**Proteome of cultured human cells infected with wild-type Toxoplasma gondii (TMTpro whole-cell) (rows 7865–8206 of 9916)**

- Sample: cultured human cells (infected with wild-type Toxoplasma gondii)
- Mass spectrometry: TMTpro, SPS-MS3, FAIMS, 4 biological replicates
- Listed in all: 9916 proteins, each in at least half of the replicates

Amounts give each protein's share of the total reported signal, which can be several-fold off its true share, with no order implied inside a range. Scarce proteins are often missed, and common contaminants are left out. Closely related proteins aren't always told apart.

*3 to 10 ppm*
- ACD Adrenocortical dysplasia protein homolog [Q96AP0] from Homo sapiens
- ACSF2 Medium-chain acyl-CoA ligase ACSF2, mitochondrial [Q96CM8] from Homo sapiens
- ACVR1B Activin receptor type-1B [P36896] from Homo sapiens
- ADAM12 Disintegrin and metalloproteinase domain-containing protein 12 [O43184] from Homo sapiens
- ADCY3 Adenylate cyclase type 3 [O60266] from Homo sapiens
- ADD3 Gamma-adducin [Q9UEY8] from Homo sapiens
- AGPAT1 1-acyl-sn-glycerol-3-phosphate acyltransferase alpha [Q99943] from Homo sapiens
- AKIRIN2 Akirin-2 [Q53H80] from Homo sapiens
- AKT1 RAC-alpha serine/threonine-protein kinase [P31749] from Homo sapiens
- ALMS1 Centrosome-associated protein ALMS1 [Q8TCU4] from Homo sapiens
- ANKIB1 Ankyrin repeat and IBR domain-containing protein 1 [Q9P2G1] from Homo sapiens
- ANTKMT Adenine nucleotide translocase lysine N-methyltransferase [Q9BQD7] from Homo sapiens
- ARHGEF40 Rho guanine nucleotide exchange factor 40 [Q8TER5] from Homo sapiens
- ASMTL Probable bifunctional dTTP/UTP pyrophosphatase/methyltransferase protein [O95671] from Homo sapiens
- ATP7A Copper-transporting ATPase 1 [Q04656] from Homo sapiens
- B4GALT7 Beta-1,4-galactosyltransferase 7 [Q9UBV7] from Homo sapiens
- BAK1 Bcl-2 homologous antagonist/killer [Q16611] from Homo sapiens
- BCAR1 Breast cancer anti-estrogen resistance protein 1 [P56945] from Homo sapiens
- BORCS5 BLOC-1-related complex subunit 5 [Q969J3] from Homo sapiens
- BRMS1 Breast cancer metastasis-suppressor 1 [Q9HCU9] from Homo sapiens
- BRWD1 Bromodomain and WD repeat-containing protein 1 [Q9NSI6] from Homo sapiens
- C2orf49 Ashwin [Q9BVC5] from Homo sapiens
- CANT1 Soluble calcium-activated nucleotidase 1 [Q8WVQ1] from Homo sapiens
- CAP2 Adenylyl cyclase-associated protein 2 [P40123] from Homo sapiens
- CARMIL1 F-actin-uncapping protein LRRC16A [Q5VZK9] from Homo sapiens
- CCDC174 Coiled-coil domain-containing protein 174 [Q6PII3] from Homo sapiens
- CCN2 CCN family member 2 [P29279] from Homo sapiens
- CD83 CD83 antigen [Q01151] from Homo sapiens
- CDK16 Cyclin-dependent kinase 16 [Q00536] from Homo sapiens
- CDT1 DNA replication factor Cdt1 [Q9H211] from Homo sapiens
- CENPS Centromere protein S [Q8N2Z9] from Homo sapiens
- CFAP298 Cilia- and flagella-associated protein 298 [P57076] from Homo sapiens
- CIBAR1 CBY1-interacting BAR domain-containing protein 1 [A1XBS5] from Homo sapiens
- CLIP2 CAP-Gly domain-containing linker protein 2 [Q9UDT6] from Homo sapiens
- CNOT7 CCR4-NOT transcription complex subunit 7 [Q9UIV1] from Homo sapiens
- CRAT Carnitine O-acetyltransferase [P43155] from Homo sapiens
- CRTC1 CREB-regulated transcription coactivator 1 [Q6UUV9] from Homo sapiens
- CWC25 Pre-mRNA-splicing factor CWC25 homolog [Q9NXE8] from Homo sapiens
- DCBLD1 Discoidin, CUB and LCCL domain-containing protein 1 [Q8N8Z6] from Homo sapiens
- DDHD1 Phospholipase DDHD1 [Q8NEL9] from Homo sapiens
- DLG3 Disks large homolog 3 [Q92796] from Homo sapiens
- DNER Delta and Notch-like epidermal growth factor-related receptor [Q8NFT8] from Homo sapiens
- DNMBP Dynamin-binding protein [Q6XZF7] from Homo sapiens
- DPM3 Dolichol-phosphate mannosyltransferase subunit 3 [Q9P2X0] from Homo sapiens
- DSCC1 Sister chromatid cohesion protein DCC1 [Q9BVC3] from Homo sapiens
- DTNB/DTNA Dystrobrevin beta [O60941] from Homo sapiens
- DVL1/DVL1P1 Segment polarity protein dishevelled homolog DVL-1 [O14640] from Homo sapiens
- E2F3/E2F2 Transcription factor E2F3 [O00716] from Homo sapiens
- EIF2B5 Translation initiation factor eIF2B subunit epsilon [Q13144] from Homo sapiens
- EIF4A2 Eukaryotic initiation factor 4A-II [Q14240] from Homo sapiens
- ELP3 Elongator complex protein 3 [Q9H9T3] from Homo sapiens
- ENDOD1 Endonuclease domain-containing 1 protein [O94919] from Homo sapiens
- ENOPH1 Enolase-phosphatase E1 [Q9UHY7] from Homo sapiens
- EPOP Elongin BC and Polycomb repressive complex 2-associated protein [A6NHQ4] from Homo sapiens
- ESRRA Steroid hormone receptor ERR1 [P11474] from Homo sapiens
- FANCE Fanconi anemia group E protein [Q9HB96] from Homo sapiens
- FARP2 FERM, ARH/RhoGEF and pleckstrin domain protein 2 [H7C3M7] from Homo sapiens
- FBXO11 F-box only protein 11 [Q86XK2] from Homo sapiens
- FBXO4 F-box only protein 4 [Q9UKT5] from Homo sapiens
- FCHO2 F-BAR domain only protein 2 [Q0JRZ9] from Homo sapiens
- FGFRL1 Fibroblast growth factor receptor-like 1 [Q8N441] from Homo sapiens
- FRYL Protein furry homolog-like [O94915] from Homo sapiens
- GBF1 Golgi-specific brefeldin A-resistance guanine nucleotide exchange factor 1 [Q92538] from Homo sapiens
- GBP1 Guanylate-binding protein 1 [P32455] from Homo sapiens
- GEMIN8 Gem-associated protein 8 [Q9NWZ8] from Homo sapiens
- GHDC GH3 domain-containing protein [Q8N2G8] from Homo sapiens
- GLIPR2 Golgi-associated plant pathogenesis-related protein 1 [Q9H4G4] from Homo sapiens
- GMPPA Mannose-1-phosphate guanylyltransferase regulatory subunit alpha [Q96IJ6] from Homo sapiens
- GMPR2 GMP reductase 2 [Q9P2T1] from Homo sapiens
- GRK2/GRK3 Beta-adrenergic receptor kinase 1 [P25098] from Homo sapiens
- GTF2H3 General transcription factor IIH subunit 3 [Q13889] from Homo sapiens
- H2BC26 Histone H2B type 3-B [Q8N257] from Homo sapiens
- HAUS1 HAUS augmin-like complex subunit 1 [Q96CS2] from Homo sapiens
- HELZ Probable helicase with zinc finger domain [P42694] from Homo sapiens
- HMGXB4 HMG domain-containing protein 4 [Q9UGU5] from Homo sapiens
- HSBP1 Heat shock factor-binding protein 1 [O75506] from Homo sapiens
- IKBKB Inhibitor of nuclear factor kappa-B kinase subunit beta [O14920] from Homo sapiens
- INPP4A Inositol polyphosphate-4-phosphatase type I A [Q96PE3] from Homo sapiens
- INTS9 Integrator complex subunit 9 [Q9NV88] from Homo sapiens
- ITGB5 Integrin beta-5 [P18084] from Homo sapiens
- KCTD10 BTB/POZ domain-containing adapter for CUL3-mediated RhoA degradation protein 3 [Q9H3F6] from Homo sapiens
- KCTD2 BTB/POZ domain-containing protein KCTD2 [Q14681] from Homo sapiens
- KDM5B Lysine-specific demethylase 5B [Q9UGL1] from Homo sapiens
- KIFBP KIF-binding protein [Q96EK5] from Homo sapiens
- KIN DNA/RNA-binding protein KIN17 [O60870] from Homo sapiens
- KLF5 Krueppel-like factor 5 [Q13887] from Homo sapiens
- LENG1 Leukocyte receptor cluster member 1 [Q96BZ8] from Homo sapiens
- LETMD1 LETM1 domain-containing protein 1 [Q6P1Q0] from Homo sapiens
- LMTK2 Serine/threonine-protein kinase LMTK2 [Q8IWU2] from Homo sapiens
- LPGAT1 Acyl-CoA:lysophosphatidylglycerol acyltransferase 1 [Q92604] from Homo sapiens
- LRBA Lipopolysaccharide-responsive and beige-like anchor protein [P50851] from Homo sapiens
- LRP1 Prolow-density lipoprotein receptor-related protein 1 [Q07954] from Homo sapiens
- MAML1 Mastermind-like protein 1 [Q92585] from Homo sapiens
- MAP2K1 Dual specificity mitogen-activated protein kinase kinase 1 [Q02750] from Homo sapiens
- MAP2K6 Dual specificity mitogen-activated protein kinase kinase 6 [P52564] from Homo sapiens
- MAP7D1 MAP7 domain-containing protein 1 [Q3KQU3] from Homo sapiens
- MAPKAPK2 MAP kinase-activated protein kinase 2 [P49137] from Homo sapiens
- MAPKAPK3 MAP kinase-activated protein kinase 3 [Q16644] from Homo sapiens
- MARK3 MAP/microtubule affinity-regulating kinase 3 [P27448] from Homo sapiens
- MED11 Mediator of RNA polymerase II transcription subunit 11 [Q9P086] from Homo sapiens
- MED31 Mediator of RNA polymerase II transcription subunit 31 [Q9Y3C7] from Homo sapiens
- MELK Maternal embryonic leucine zipper kinase [Q14680] from Homo sapiens
- METTL17 Ribosome assembly protein METTL17, mitochondrial [Q9H7H0] from Homo sapiens
- MICALL2 MICAL-like protein 2 [Q8IY33] from Homo sapiens
- MID1 E3 ubiquitin-protein ligase Midline-1 [O15344] from Homo sapiens
- MLST8 Target of rapamycin complex subunit LST8 [Q9BVC4] from Homo sapiens
- MTHFS 5-formyltetrahydrofolate cyclo-ligase [P49914] from Homo sapiens
- MTMR10 Myotubularin-related protein 10 [Q9NXD2] from Homo sapiens
- MTMR14 Phosphatidylinositol-3,5-bisphosphate 3-phosphatase MTMR14 [Q8NCE2] from Homo sapiens
- MTRES1 Mitochondrial transcription rescue factor 1 [Q9P0P8] from Homo sapiens
- MVB12A Multivesicular body subunit 12A [Q96EY5] from Homo sapiens
- MYL9 Myosin regulatory light polypeptide 9 [P24844] from Homo sapiens
- NAT8L N-acetylaspartate synthetase [Q8N9F0] from Homo sapiens
- NCOA3 Nuclear receptor coactivator 3 [Q9Y6Q9] from Homo sapiens
- NECTIN3 Nectin-3 [Q9NQS3] from Homo sapiens
- NFE2L1 Endoplasmic reticulum membrane sensor NFE2L1 [Q14494] from Homo sapiens
- NFX1 Transcriptional repressor NF-X1 [Q12986] from Homo sapiens
- NHLRC2 NHL repeat-containing protein 2 [Q8NBF2] from Homo sapiens
- NMRAL1 NmrA-like family domain-containing protein 1 [Q9HBL8] from Homo sapiens
- NUBP1 Cytosolic Fe-S cluster assembly factor NUBP1 [P53384] from Homo sapiens
- NUBPL Iron-sulfur cluster transfer protein NUBPL [Q8TB37] from Homo sapiens
- OSBPL1A Oxysterol-binding protein-related protein 1 [Q9BXW6] from Homo sapiens
- OSBPL9 Oxysterol-binding protein-related protein 9 [Q96SU4] from Homo sapiens
- OTUD7B OTU domain-containing protein 7B [Q6GQQ9] from Homo sapiens
- PANK4 4'-phosphopantetheine phosphatase [Q9NVE7] from Homo sapiens
- PATL1 Protein PAT1 homolog 1 [Q86TB9] from Homo sapiens
- PEX16 Peroxisomal membrane protein PEX16 [Q9Y5Y5] from Homo sapiens
- PEX6 Peroxisomal ATPase PEX6 [Q13608] from Homo sapiens
- PFKL ATP-dependent 6-phosphofructokinase, liver type [P17858] from Homo sapiens
- PIH1D1 PIH1 domain-containing protein 1 [Q9NWS0] from Homo sapiens
- PITPNA Phosphatidylinositol transfer protein alpha isoform [Q00169] from Homo sapiens
- PITX1 Pituitary homeobox 1 [P78337] from Homo sapiens
- PLA2G15 Lysosomal phospholipase A and acyltransferase [Q8NCC3] from Homo sapiens
- PLPP2 Phospholipid phosphatase 2 [O43688] from Homo sapiens
- PMEPA1 Protein TMEPAI [Q969W9] from Homo sapiens
- POMK Protein O-mannose kinase [Q9H5K3] from Homo sapiens
- PPP1R7 Protein phosphatase 1 regulatory subunit 7 [Q15435] from Homo sapiens
- PPP2R5C Serine/threonine-protein phosphatase 2A 56 kDa regulatory subunit gamma isoform [Q13362] from Homo sapiens
- PPP4R1 Serine/threonine-protein phosphatase 4 regulatory subunit 1 [Q8TF05] from Homo sapiens
- PPP6R1 Serine/threonine-protein phosphatase 6 regulatory subunit 1 [Q9UPN7] from Homo sapiens
- PPTC7 Protein phosphatase PTC7 homolog [Q8NI37] from Homo sapiens
- PRR14 Proline-rich protein 14 [Q9BWN1] from Homo sapiens
- PRSS21 Testisin [Q9Y6M0] from Homo sapiens
- PSMG1 Proteasome assembly chaperone 1 [O95456] from Homo sapiens
- PUS7L Pseudouridylate synthase PUS7L [Q9H0K6] from Homo sapiens
- R3HCC1 R3H and coiled-coil domain-containing protein 1 [Q9Y3T6] from Homo sapiens
- RAB30 Ras-related protein Rab-30 [Q15771] from Homo sapiens
- RABEPK Rab9 effector protein with kelch motifs [Q7Z6M1] from Homo sapiens
- RAD54L2 Helicase ARIP4 [Q9Y4B4] from Homo sapiens
- RBM38/RBM24 RNA-binding protein 38 [Q9H0Z9] from Homo sapiens
- RBMS1 RNA-binding motif, single-stranded-interacting protein 1 [P29558] from Homo sapiens
- RBX1 E3 ubiquitin-protein ligase RBX1 [P62877] from Homo sapiens
- RIOK3 Serine/threonine-protein kinase RIO3 [O14730] from Homo sapiens
- RNF126 E3 ubiquitin-protein ligase RNF126 [Q9BV68] from Homo sapiens
- RNF25 E3 ubiquitin-protein ligase RNF25 [Q96BH1] from Homo sapiens
- RUSF1 RUS family member 1 [Q96GQ5] from Homo sapiens
- RWDD1 RWD domain-containing protein 1 [Q9H446] from Homo sapiens
- SASS6 Spindle assembly abnormal protein 6 homolog [Q6UVJ0] from Homo sapiens
- SBF1 Myotubularin-related protein 5 [O95248] from Homo sapiens
- SCARA3 Scavenger receptor class A member 3 [Q6AZY7] from Homo sapiens
- SDHAF4 Succinate dehydrogenase assembly factor 4, mitochondrial [Q5VUM1] from Homo sapiens
- SEMA3B Semaphorin-3B [Q13214] from Homo sapiens
- SH2D4A SH2 domain-containing protein 4A [Q9H788] from Homo sapiens
- SH3BGRL Adapter SH3BGRL [O75368] from Homo sapiens
- SLC39A10 Zinc transporter ZIP10 [Q9ULF5] from Homo sapiens
- SLC46A1 Proton-coupled folate transporter [Q96NT5] from Homo sapiens
- SLF1 SMC5-SMC6 complex localization factor protein 1 [Q9BQI6] from Homo sapiens
- SMTN Smoothelin [P53814] from Homo sapiens
- SNAPC1 snRNA-activating protein complex subunit 1 [Q16533] from Homo sapiens
- SPAG1 Sperm-associated antigen 1 [Q07617] from Homo sapiens
- SPIN4 Spindlin-4 [Q56A73] from Homo sapiens
- SPRYD7 SPRY domain-containing protein 7 [Q5W111] from Homo sapiens
- STAMBP STAM-binding protein [O95630] from Homo sapiens
- STAT6 Signal transducer and activator of transcription 6 [P42226] from Homo sapiens
- STC2 Stanniocalcin-2 [O76061] from Homo sapiens
- SUMF1 Formylglycine-generating enzyme [Q8NBK3] from Homo sapiens
- SUPT20H Transcription factor SPT20 homolog [Q8NEM7] from Homo sapiens
- SYVN1 E3 ubiquitin-protein ligase synoviolin [Q86TM6] from Homo sapiens
- TADA1 Transcriptional adapter 1 [Q96BN2] from Homo sapiens
- TBL1X F-box-like/WD repeat-containing protein TBL1X [O60907] from Homo sapiens
- TCEA2 Transcription elongation factor A protein 2 [Q15560] from Homo sapiens
- TCIRG1 V-type proton ATPase 116 kDa subunit a 3 [Q13488] from Homo sapiens
- TGFB1I1 Transforming growth factor beta-1-induced transcript 1 protein [O43294] from Homo sapiens
- TGGT1_202230 Histone deacetylase HDAC5 [S7UUG9] from Toxoplasma gondii
- TGGT1_202410 CRAL-TRIO domain-containing protein [S7UUZ0] from Toxoplasma gondii
- TGGT1_202540 Phosphodiesterase [S7W3K2] from Toxoplasma gondii
- TGGT1_203180 Leucine rich repeat-containing protein [S7UUV4] from Toxoplasma gondii
- TGGT1_205600 RING-type E3 ubiquitin transferase [S7W335] from Toxoplasma gondii
- TGGT1_205720 Adenosine/AMP deaminase domain-containing protein [A0A125YQL8] from Toxoplasma gondii
- TGGT1_207820 Mitogen-activated protein kinase [S7VY76] from Toxoplasma gondii
- TGGT1_208090 5-formyltetrahydrofolate cyclo-ligase [S7VYA6] from Toxoplasma gondii
- TGGT1_208510 Uncharacterized protein [S7VSB0] from Toxoplasma gondii
- TGGT1_208710 DNA/RNA non-specific endonuclease [S7UJG6] from Toxoplasma gondii
- TGGT1_208990 Spp2/MOS2 G-patch domain-containing protein [S7UIL4] from Toxoplasma gondii
- TGGT1_209730 SNF2 family amine-terminal domain protein [S7VXV7] from Toxoplasma gondii
- TGGT1_210230 RNA-binding S4 domain-containing protein [S7VXD4] from Toxoplasma gondii
- TGGT1_210270 Uncharacterized protein [S7VXC8] from Toxoplasma gondii
- TGGT1_212130 Phospholipase, patatin family protein [S7UWG7] from Toxoplasma gondii
- TGGT1_214960 AP2 domain transcription factor AP2X-8 [S7URI0] from Toxoplasma gondii
- TGGT1_217350 Putative methyltransferase MTA70 [S7V1G6] from Toxoplasma gondii
- TGGT1_220230A Leucine rich repeat-containing protein [S7VVC3] from Toxoplasma gondii
- TGGT1_221330 DNA topoisomerase (ATP-hydrolyzing) [S7ULD4] from Toxoplasma gondii
- TGGT1_222192 Protein HGH1 C-terminal domain-containing protein [S7UL89] from Toxoplasma gondii
- TGGT1_222400 Transmembrane protein [S7UL93] from Toxoplasma gondii
- TGGT1_222410 Lipase maturation factor 2 [S7UKA3] from Toxoplasma gondii
- TGGT1_222800 Putative glycogen synthase [S7UK34] from Toxoplasma gondii
- TGGT1_224190 Phospholipid-transporting ATPase [S7UVS1] from Toxoplasma gondii
- TGGT1_226080A polynucleotide adenylyltransferase [S7W5Q6] from Toxoplasma gondii
- TGGT1_229020 Cyclin-dependent kinase 2 homolog [S7V2K0] from Toxoplasma gondii
- TGGT1_229260 Uncharacterized protein [S7V2L5] from Toxoplasma gondii
- TGGT1_229710 OTU family cysteine protease [S7WBJ3] from Toxoplasma gondii
- TGGT1_229740 Uncharacterized protein [S7V2J1] from Toxoplasma gondii
- TGGT1_230490 Phosphatidylinositol-4-phosphate 5-kinase [S7WB87] from Toxoplasma gondii
- TGGT1_230650 Uncharacterized protein [S7V2U4] from Toxoplasma gondii
- TGGT1_231280 WD domain, G-beta repeat-containing protein [S7WID7] from Toxoplasma gondii
- TGGT1_231370 Phospholipase, patatin family protein [S7V258] from Toxoplasma gondii
- TGGT1_233810 Sel1 repeat-containing protein [S7V3R4] from Toxoplasma gondii
- TGGT1_236260 Protein phosphatase 2C domain-containing protein [S7URR0] from Toxoplasma gondii
- TGGT1_237090 AP2 domain transcription factor AP2X-5 [S7W5D3] from Toxoplasma gondii
- TGGT1_238240 Bystin protein [A0A125YTA5] from Toxoplasma gondii
- TGGT1_239710 Phosphomannomutase [A0A125YGJ4] from Toxoplasma gondii
- TGGT1_239720 Large ribosomal subunit protein uL24c [S7W011] from Toxoplasma gondii
- TGGT1_242320 B-box zinc finger domain-containing protein [S7USF9] from Toxoplasma gondii
- TGGT1_242790A Putative trichohyalin [S7W721] from Toxoplasma gondii
- TGGT1_242860 Plectin [S7URS4] from Toxoplasma gondii
- TGGT1_244050 PPR repeat protein [S7UEN8] from Toxoplasma gondii
- TGGT1_244450 protein-serine/threonine phosphatase [S7UFX7] from Toxoplasma gondii
- TGGT1_244630 TRUD domain-containing protein [S7UEH6] from Toxoplasma gondii
- TGGT1_247280 Rhodanese domain-containing protein [S7WH43] from Toxoplasma gondii
- TGGT1_248490 Uncharacterized protein [A0A125YYG9] from Toxoplasma gondii
- TGGT1_248950 Carrier superfamily protein [S7V0G4] from Toxoplasma gondii
- TGGT1_249215 Uncharacterized protein [S7V0E8] from Toxoplasma gondii
- TGGT1_250680 non-specific serine/threonine protein kinase [S7W8U1] from Toxoplasma gondii
- TGGT1_251560 Uncharacterized protein [S7V0H0] from Toxoplasma gondii
- TGGT1_253910 Uncharacterized protein [S7UMX1] from Toxoplasma gondii
- TGGT1_255180 Ubiquitin carboxyl-terminal hydrolase [S7V2E3] from Toxoplasma gondii
- TGGT1_255390 HEAT repeat-containing protein [S7V201] from Toxoplasma gondii
- TGGT1_255635 RNA polymerase III transcription factor (TF)IIIC subunit [S7V234] from Toxoplasma gondii
- TGGT1_258350 Uncharacterized protein [S7UYZ3] from Toxoplasma gondii
- TGGT1_259172 mRNA export factor GLE1 [S7W7D8] from Toxoplasma gondii
- TGGT1_259230 Site-specific recombinase, phage integrase family protein [S7UZ04] from Toxoplasma gondii
- TGGT1_259840 Uncharacterized protein [S7UY72] from Toxoplasma gondii
- TGGT1_261260B Histone lysine demethylase JMJD6a [S7WE60] from Toxoplasma gondii
- TGGT1_261475 Uncharacterized protein [S7UY92] from Toxoplasma gondii
- TGGT1_262540 Protein kinase domain-containing protein [S7UYC8] from Toxoplasma gondii
- TGGT1_263200 Uncharacterized protein [S7UXY9] from Toxoplasma gondii
- TGGT1_266010 Phosphatidylinositol 3-and 4-kinase [S7UHW0] from Toxoplasma gondii
- TGGT1_266435 Uncharacterized protein [S7UHD6] from Toxoplasma gondii
- TGGT1_268182 Transmembrane protein [S7WL44] from Toxoplasma gondii
- TGGT1_269020 Man1/Src1-like C-terminal domain-containing protein [S7V4N4] from Toxoplasma gondii
- TGGT1_269330 Apicomplexan specific coiled coil protein [A0A125YPX1] from Toxoplasma gondii
- TGGT1_269630 SUZ domain-containing protein [S7V4F9] from Toxoplasma gondii
- TGGT1_270370 AP complex subunit sigma [A0A125YKM8] from Toxoplasma gondii
- TGGT1_270760 Asparagine synthase [S7WKL1] from Toxoplasma gondii
- TGGT1_271250 K Homology domain-containing protein [A0A125YXT3] from Toxoplasma gondii
- TGGT1_271935 Uncharacterized protein [S7WK56] from Toxoplasma gondii
- TGGT1_271960 Uncharacterized protein [S7V3P6] from Toxoplasma gondii
- TGGT1_272460 Transmembrane protein [A0A125YQM4] from Toxoplasma gondii
- TGGT1_273380 Ion channel protein [S7V466] from Toxoplasma gondii
- TGGT1_273640 Uncharacterized protein [S7V3H8] from Toxoplasma gondii
- TGGT1_273690 non-specific serine/threonine protein kinase [S7V3G0] from Toxoplasma gondii
- TGGT1_273730 Phospholipase, patatin family protein [S7WJV4] from Toxoplasma gondii
- TGGT1_274090 Mitochondrial import inner membrane translocase subunit [A0A125YYX5] from Toxoplasma gondii
- TGGT1_274120 Uncharacterized protein [S7WJZ8] from Toxoplasma gondii
- TGGT1_275430 Uncharacterized protein [S7VYL7] from Toxoplasma gondii
- TGGT1_275630 HECT-type E3 ubiquitin transferase [S7UNJ5] from Toxoplasma gondii
- TGGT1_276980 Transmembrane protein [S7W858] from Toxoplasma gondii
- TGGT1_277010 Fe-S metabolism associated domain-containing protein [S7UZD2] from Toxoplasma gondii
- TGGT1_280510 Dpy-30 motif protein [A0A125YUX4] from Toxoplasma gondii
- TGGT1_280518 Uncharacterized protein [S7UU75] from Toxoplasma gondii
- TGGT1_280690 DNA polymerase II subunit 2 [S7UU84] from Toxoplasma gondii
- TGGT1_280790 Phosphatidylinositol n-acetylglucosaminyltransferase [S7UUP4] from Toxoplasma gondii
- TGGT1_281370 Polynucleotide adenylyltransferase [S7UV80] from Toxoplasma gondii
- TGGT1_281640 Transmembrane protein [S7W489] from Toxoplasma gondii
- TGGT1_282220 AP2 domain transcription factor AP2VIIa-9 [S7UVP2] from Toxoplasma gondii
- TGGT1_284570 NELF-A N-terminal domain-containing protein [S7UMV7] from Toxoplasma gondii
- TGGT1_285210 Transmembrane protein [S7VWH4] from Toxoplasma gondii
- TGGT1_285540 DNA-directed DNA polymerase [S7UMW7] from Toxoplasma gondii
- TGGT1_289350 ATP-binding cassette G family transporter ABCG84 [S7VYI6] from Toxoplasma gondii
- TGGT1_292035 Uncharacterized protein [S7UPZ9] from Toxoplasma gondii
- TGGT1_295410 Transcription initiation factor TFIID complex subunit TAF6 [A0A125YIP6] from Toxoplasma gondii
- TGGT1_295610 Putative histone lysine methyltransferase, SET [S7UJ54] from Toxoplasma gondii
- TGGT1_297960A Rhoptry neck protein RON6 [S7UKR5] from Toxoplasma gondii
- TGGT1_300340 CAF1 family ribonuclease [S7VV04] from Toxoplasma gondii
- TGGT1_301210 NAD(P) transhydrogenase, mitochondrial [S7UHH6] from Toxoplasma gondii
- TGGT1_304460 RING-type E3 ubiquitin transferase [S7W2X5] from Toxoplasma gondii
- TGGT1_305790 Tyrosine specific protein phosphatases domain-containing protein [S7UI48] from Toxoplasma gondii
- TGGT1_305950 Tetratricopeptide repeat-containing protein [S7UH96] from Toxoplasma gondii
- TGGT1_311250 BTB domain-containing protein [S7UTR3] from Toxoplasma gondii
- TGGT1_311650 Leucine rich repeat-containing protein [S7UTM9] from Toxoplasma gondii
- TGGT1_312360 Uncharacterized protein [S7UTS5] from Toxoplasma gondii
- TGGT1_312660 Maspardin [S7W1N5] from Toxoplasma gondii
- TGGT1_313870 Zinc finger, C3HC4 type (RING finger) domain-containing protein [S7W2G5] from Toxoplasma gondii
- TGGT1_314020 DUF7164 domain-containing protein [S7UTI2] from Toxoplasma gondii
- TGGT1_314450 Uncharacterized protein [S7UUC3] from Toxoplasma gondii
- TGGT1_314500 subtilisin [A0A125YQY3] from Toxoplasma gondii
- TGGT1_314850 Peptidase M16 middle/third domain-containing protein [S7UMH3] from Toxoplasma gondii
- TGGT1_315170 O-phosphoseryl-tRNA(Sec) selenium transferase [S7VV30] from Toxoplasma gondii
- TGGT1_316770 Alkyl transferase [S7UM04] from Toxoplasma gondii
- TGGT1_318290 PDZ domain-containing protein [S7UKF7] from Toxoplasma gondii
- TGGT1_318330 Histone acetyltransferase [S7UKF1] from Toxoplasma gondii
- TGGT1_320460 ABC transporter transmembrane region domain-containing protein [S7UJZ9] from Toxoplasma gondii
- TGGT1_410770 protein acetyllysine N-acetyltransferase [S7UHN5] from Toxoplasma gondii
- THG1L Probable tRNA(His) guanylyltransferase [Q9NWX6] from Homo sapiens
- TIGD2 Tigger transposable element-derived protein 2 [Q4W5G0] from Homo sapiens
- TIMP1 Metalloproteinase inhibitor 1 [P01033] from Homo sapiens
- TIPIN TIMELESS-interacting protein [Q9BVW5] from Homo sapiens
- TMA7/TMA7B Translation machinery-associated protein 7 [Q9Y2S6] from Homo sapiens
- TMEM160 Transmembrane protein 160 [Q9NX00] from Homo sapiens
- TNS1 Tensin-1 [Q9HBL0] from Homo sapiens
- TNS3 Tensin-3 [Q68CZ2] from Homo sapiens
- TOP1MT DNA topoisomerase I, mitochondrial [Q969P6] from Homo sapiens
- TPST1 Protein-tyrosine sulfotransferase 1 [O60507] from Homo sapiens
- TRAPPC13 Trafficking protein particle complex subunit 13 [A5PLN9] from Homo sapiens
- TREX1 Three-prime repair exonuclease 1 [Q9NSU2] from Homo sapiens
- TRIT1 tRNA dimethylallyltransferase [Q9H3H1] from Homo sapiens
- TSC2 Tuberin [P49815] from Homo sapiens
- TWF2 Twinfilin-2 [Q6IBS0] from Homo sapiens
- UBC/UBB Polyubiquitin-C [P0CG48] from Homo sapiens
- UBTD2 Ubiquitin domain-containing protein 2 [Q8WUN7] from Homo sapiens
- UCKL1 Uridine-cytidine kinase-like 1 [Q9NWZ5] from Homo sapiens
- USP6NL USP6 N-terminal-like protein [Q92738] from Homo sapiens
- VAV2 Guanine nucleotide exchange factor VAV2 [P52735] from Homo sapiens
- VPS26B Vacuolar protein sorting-associated protein 26B [Q4G0F5] from Homo sapiens
- VPS28 Vacuolar protein sorting-associated protein 28 homolog [Q9UK41] from Homo sapiens
- VPS41 Vacuolar protein sorting-associated protein 41 homolog [P49754] from Homo sapiens
- WASH6P WAS protein family homolog 6 [Q9NQA3] from Homo sapiens
- WNT10B Protein Wnt-10b [O00744] from Homo sapiens
- XPOT Exportin-T [O43592] from Homo sapiens
- ZBTB41 Zinc finger and BTB domain-containing protein 41 [Q5SVQ8] from Homo sapiens
- ZFP37 Zinc finger protein 37 homolog [Q9Y6Q3] from Homo sapiens
- ZKSCAN1 Zinc finger protein with KRAB and SCAN domains 1 [P17029] from Homo sapiens
- ZNF134 Zinc finger protein 134 [P52741] from Homo sapiens
- ZNF146 Zinc finger protein OZF [Q15072] from Homo sapiens
- ZNF280D Zinc finger protein 280D [Q6N043] from Homo sapiens
- ZNF292 Zinc finger protein 292 [O60281] from Homo sapiens
- ZNF420 Zinc finger protein 420 [Q8TAQ5] from Homo sapiens
- ZNF444 Zinc finger protein 444 [Q8N0Y2] from Homo sapiens
- ZNF556 Zinc finger protein 556 [Q9HAH1] from Homo sapiens
- ZNF581 Zinc finger protein 581 [Q9P0T4] from Homo sapiens
- ZSCAN12 Zinc finger and SCAN domain-containing protein 12 [O43309] from Homo sapiens
- ZSCAN29 Zinc finger and SCAN domain-containing protein 29 [Q8IWY8] from Homo sapiens